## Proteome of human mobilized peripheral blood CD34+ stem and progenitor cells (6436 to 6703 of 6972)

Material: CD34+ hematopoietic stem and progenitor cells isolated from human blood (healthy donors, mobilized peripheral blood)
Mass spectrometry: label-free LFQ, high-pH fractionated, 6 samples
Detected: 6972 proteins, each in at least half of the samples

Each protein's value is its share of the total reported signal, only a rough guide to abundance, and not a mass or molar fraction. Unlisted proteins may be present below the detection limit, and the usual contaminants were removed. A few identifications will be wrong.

gene_name	amount (ppm)
RNF166	2.9
MRNIP	2.9
PHYH	2.9
ADARB1	2.9
C16orf87	2.9
ZNF689	2.9
BSDC1	2.9
METAP1D	2.9
E2F3	2.9
GANC	2.9
IL3RA	2.9
LYL1	2.9
MAN1A2	2.9
PTDSS1	2.9
CYHR1	2.9
NUDT6	2.9
FBXL8	2.9
PRDM16	2.9
USP20	2.9
SIGLEC10	2.9
ZNF655	2.9
MTMR2	2.9
ZFP36	2.9
THEM4	2.9
AFG1L	2.9
FOXN3	2.9
FAM118A	2.9
ARHGAP31	2.8
KIAA2013	2.8
PCGF5	2.8
SH2D1A	2.8
MAPK8IP3	2.8
FBXO3	2.8
C1orf162	2.8
MLLT6	2.8
DGUOK	2.8
TDG	2.8
EME1	2.8
KIF20A	2.8
CDK14	2.8
RALGPS2	2.8
LYRM1	2.8
FRA10AC1	2.8
TMEM38B	2.8
RACGAP1	2.8
MUL1	2.8
TTC9	2.8
CUL9	2.8
CDK2AP2	2.8
CLMN	2.8
GCAT	2.8
VPS13B	2.7
PIGO	2.7
PAGR1	2.7
PRG2	2.7
POLR3K	2.7
XRCC2	2.7
ACTR3B	2.7
CYBC1	2.7
LRRK1	2.7
UQCC6	2.7
ZNF408	2.7
SLC25A46	2.7
TRAPPC6A	2.7
PLCD1	2.7
N4BP2L1	2.7
TCEAL5	2.7
NHLRC3	2.7
NKAPD1	2.7
DENND1B	2.7
ZRSR2	2.7
ETV3	2.7
COL14A1	2.7
YIPF5	2.7
DUSP22	2.7
CDC34	2.7
GLT8D1	2.7
BLNK	2.7
NRIP1	2.6
YOD1	2.6
TIGD2	2.6
ATP2B3	2.6
ZMYM1	2.6
APOBEC3A	2.6
CLEC12A	2.6
AP5M1	2.6
VMA22	2.6
ALKBH1	2.6
CPQ	2.6
BOD1	2.6
CFAP45	2.6
NARF	2.6
CDC37L1	2.6
GIPC1	2.6
NR2C1	2.6
FERMT1	2.6
RBM47	2.6
SETD9	2.6
IKZF5	2.6
SERGEF	2.6
FAM210A	2.5
MDFIC	2.5
SLC38A10	2.5
LATS1	2.5
G6PC3	2.5
PCLAF	2.5
RAB38	2.5
ECE1	2.5
SASH1	2.5
SERPING1	2.5
MBNL2	2.5
INO80E	2.5
RTN2	2.5
FOXO1	2.5
TPSAB1/TPSB2	2.5
MOB3A	2.5
ZFAND3	2.5
SRSF8	2.5
CBLB	2.5
CLSPN	2.5
GTSF1	2.5
TLR3	2.5
GAB1	2.5
RNF141	2.5
NPM2	2.4
PECR	2.4
DDO	2.4
LRRC8A	2.4
DEGS1	2.4
PDE6D	2.4
TRIM11	2.4
NUMBL	2.4
IGF1R	2.4
SIGLEC7	2.4
MTRF1L	2.4
TPPP	2.4
ACTMAP	2.4
WDR20	2.4
EPDR1	2.4
TMUB2	2.4
HLCS	2.4
TRAPPC5	2.4
RGS12	2.4
TRIM5	2.4
SH3RF1	2.4
RNF146	2.4
DTNA	2.4
HBG1	2.4
VPS37C	2.3
PEX12	2.3
RPGR	2.3
SECISBP2	2.3
STN1	2.3
NEK4	2.3
GTF2H5	2.3
RETREG3	2.3
GSTM5	2.3
SAMD4B	2.3
CHD7	2.3
CENPK	2.3
IFT20	2.3
ATAD5	2.3
CEP55	2.3
GPA33	2.3
IFT52	2.3
STARD3	2.3
C4orf33	2.3
TINF2	2.3
DHRSX	2.2
SIGIRR	2.2
SNRNP25	2.2
HEXD	2.2
GET4	2.2
INTS15	2.2
GTPBP2	2.2
AGO4	2.2
TRAPPC1	2.2
MPPED2	2.2
PAG1	2.2
FEZ2	2.2
CYP2S1	2.2
CCDC32	2.2
CDKN2AIPNL	2.2
RHBDF2	2.2
LGALSL	2.2
RRM2	2.2
CD40	2.2
HABP2	2.2
ZNF264	2.2
NATD1	2.2
SESN1	2.2
ZNF611	2.2
MICAL3	2.1
PSMC3IP	2.1
CHST14	2.1
MLLT3	2.1
RABAC1	2.1
GORASP1	2.1
TTC13	2.1
OLFM4	2.1
DXO	2.1
MACIR	2.1
GSKIP	2.1
LPCAT3	2.1
GXYLT1	2.1
TBC1D31	2.1
SFMBT2	2
AK5	2
TNK2	2
UBE2H	2
SH2B2	2
SRGN	2
ACRBP	2
STRADA	2
MED30	2
SYPL1	2
FAM234A	2
TIMM23/TIMM23B	2
UBIAD1	2
AMACR	2
FBXO28	2
HYCC2	2
GUSB	2
NLRC4	2
CCDC77	2
SIDT2	2
ZDHHC3	1.9
PRR15	1.9
TRMU	1.9
MPC2	1.9
FOXJ3	1.9
HSBP1	1.9
GPN3	1.9
CEP89	1.9
SLC9A7	1.9
LMAN2L	1.9
KCTD5	1.9
TMPPE	1.9
EEF1A2	1.9
HJURP	1.9
TRMT61B	1.9
LCN2	1.9
CENPX	1.9
ZNF627	1.8
KATNAL1	1.8
IFT57	1.8
PYHIN1	1.8
LTBP3	1.8
MTSS2	1.8
VMP1	1.8
RGS3	1.8
KIAA0319L	1.8
TWSG1	1.8
PLA2G4B	1.8
C9	1.8
CFD	1.8
MTFMT	1.8
RIN1	1.8
MAP3K11	1.8
PPP2R2D	1.8
FAM133B	1.8
DCLRE1C	1.8
MUS81	1.8
CREM	1.8
ZNF70	1.8
WHR1	1.8
ATXN7	1.8
UBE2T	1.8